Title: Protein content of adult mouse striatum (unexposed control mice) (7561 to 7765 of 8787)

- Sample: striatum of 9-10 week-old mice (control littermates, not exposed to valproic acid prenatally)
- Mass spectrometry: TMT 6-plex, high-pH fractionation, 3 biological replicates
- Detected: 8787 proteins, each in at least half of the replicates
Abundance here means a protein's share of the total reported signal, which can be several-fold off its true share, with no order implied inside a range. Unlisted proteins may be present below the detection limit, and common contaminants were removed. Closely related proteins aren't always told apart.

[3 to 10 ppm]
Aldh16a1; Alg6; Alkbh7; Alox5; Asb13; Asphd1; Aspm; Atp13a2; Atp13a3; Bet1; Brd9; Brf1.
Brinp3; Brwd1; Btk; C2cd3; Ca8; Ccdc137; Ccdc167; Ccdc39; Ccdc61; Cd109; Cd44; Cdk20.
Cep68; Cfap100; Cfap97; Chpt1; Chst2; Clmp; Cmtm6; Cnn2; Creg2; Dact2; Decr2; Dgcr2.
Dhx33; Dnajc21; Dpagt1; Dpyd; Dtx1; Dusp26; Dyrk1b; E2f4; Eed; Efcab2; Eif2s3y; Eya3.
Ezh1; F13a1; Fam32a; Fbxl21; Fibcd1; Fkrp; Fndc10; Gca; Gemin8; Gnpnat1; Gprasp3; Grin3a.
Gtpbp2; H2ac15; Hk3; Hus1; Icmt; Ifnar2; Igfbp6; Immp1l; Jag1; Jmjd7; Kcmf1; Kcnb2.
Kcnj6; Kctd21; Kdm1b; Kdm6a; Kiaa2013; Kics2; Kiz; Klhdc2; Klhl15; Klhl41; L3mbtl3; Lgmn.
Limk2; Lrig2; Lrp6; Ly6c1; Lypd1; Lyrm2; Mad2l1bp; Map3k6; Marchf6; Mchr1; Med18; Med8.
Mnat1; Mospd1; Msrb1; Mtf1; Mthfs; Myd88; Myo10; Myrf; Ncf2; Ndst1; Neu4; Nin.
Nol4; Nostrin; Nrg3; Nsmce3; Ntsr2; Pank3; Paqr8; Patj; Pcdhb18; Pdia5; Pdrg1; Pet117.
Phrf1; Plch1; Plpp4; Plxnb3; Pnoc; Polr2i; Porcn; Ppp2r2b; Prorsd1; Prrg3; Pus1; Pus7l.
Pyroxd2; Q8BGC1 (UPF0489 protein C5orf22 homolog); Q8R3Y5 (Uncharacterized protein C19orf47 homolog); Rab32; Rab43; Rabif; Retsat; Rexo4; Rfc3; Rft1; Rims4; Ripk1.
Rnf149; Rnf167; Rnf7; Rpa2; Rpf1; Rplp1; Rpp25; Rreb1; Rundc1; Scgn; Sema4f; Shc2.
Slbp; Slc17a8; Slc25a34; Slc38a7; Slc41a3; Slc7a6os; Slc9a8; Slco3a1; Soat1; Srp19; Sstr5; Stard13.
Stk38; Surf2; Syt16; Taf7; Tctn2; Ten1; Timp3; Tmed3; Tmem129; Tmem135; Tmem141; Tmem198.
Tmem240; Tmem67; Tmem70; Tor1a; Tspan15; Ttc12; Ttn; Tubg1; Ube2d2; Usf1; Usp28; Vmp1.
Vrk3; Wdr75; Wdr83; Wsb2; Xpc; Zc3hav1; Zcchc14; Zdhhc2; Zfhx2; Znf280d; Znf536; Znf592.
Znf593.